# Small molecules in rat amniotic fluid after vehicle feeding (negative-ion LC-MS)

Pregnant rats ate a corn-oil wafer each day for five days as the vehicle control in a phthalate exposure study. Amniotic fluid was then drawn by syringe from the gestational sacs of the dissected uterine horns. Metabolites were measured by reversed-phase liquid chromatography with negative-mode electrospray time-of-flight mass spectrometry.

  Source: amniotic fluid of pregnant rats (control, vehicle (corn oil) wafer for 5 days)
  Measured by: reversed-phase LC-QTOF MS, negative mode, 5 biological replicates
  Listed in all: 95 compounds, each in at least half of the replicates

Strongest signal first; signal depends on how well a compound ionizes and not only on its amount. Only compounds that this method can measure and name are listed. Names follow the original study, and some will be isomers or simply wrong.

Pantothenic acid; Phenylalanine; 4-Methyl-2-oxopentanoic acid; Tryptophan; Docosahexaenoic acid; Isocitric acid; 3-Methyl-2-oxopentanoic acid; Tyrosine.
Stearic acid; Palmitic acid; Isoleucine; Leucine; Arachidonic acid; Pyroglutamic acid; Citric acid; Oleic acid.
Succinic acid; Myristic acid; Linoleic acid; Hyodeoxycholic acid; 2-Hydroxy-3-methylbutyric acid; Uridine; Xanthine; Lysine.
Palmitoleic acid; LPE 18:0; Dehydroascorbic acid; Malic acid; 3-(4-Hydroxyphenyl)lactic acid; Biotin; Deoxyuridine; Methionine.
Kynurenine; IDP; Heptadecanoic acid; Inosine; Azelaic acid; Hippuric acid; trans-Aconitic acid; Mevalonic acid.
Glutamine; Histidine; Pyruvic acid; Orotic acid; Thymidine; Uric acid; O-Succinylhomoserine; N-Acetylphenylalanine.
5-Aminopentanoic acid; Hypoxanthine; N-Acetylleucine; 2-Hydroxybutyric acid; Maleic acid; Valine; AMP; 3-Ureidopropionic acid.
Lignoceric acid; Allantoin; 3-Hydroxy-3-methylglutaric acid; Suberic acid; Taurine; Arachidic acid; Glyceric acid; FA 20:1.
Glutaric acid; Lauric acid; Kynurenic acid; Glycocholic acid; Arginine; Phytanic acid; Gluconic acid; Fumaric acid.
Adipic acid; 5-Hydroxytryptophan; N-Acetylneuraminic acid; Ornithine; Serine; Erucic acid; Nervonic acid; dUMP.
Behenic acid; cis-Aconitic acid; N-Acetylglycine; 4-Pyridoxic acid; Asparagine; Cholic acid; Mandelic acid; Hexacosanoic acid.
Tricosanoic acid; 5-Methyltetrahydrofolic acid; Tridecanoic acid; Riboflavin; Glutathione disulfide; Protoporphyrin IX; Deoxyinosine.

Free amino acids and long-chain fatty acids such as docosahexaenoic, stearic, palmitic and arachidonic acid rank near the top, along with TCA-cycle acids such as isocitric and citric acid. Two branched-chain keto acids, 4-methyl-2-oxopentanoic and 3-methyl-2-oxopentanoic acid, appear high as well. They are the transamination products of leucine and isoleucine.